Cer with a 21:1 acyl chain

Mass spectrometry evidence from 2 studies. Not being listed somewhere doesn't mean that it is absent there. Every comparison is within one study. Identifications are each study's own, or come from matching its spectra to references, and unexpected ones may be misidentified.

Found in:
  epididymal adipose tissue (Mus musculus) — 1 study
  cerebral cortex (Mus musculus) — 1 study
  liver (Mus musculus) — 1 study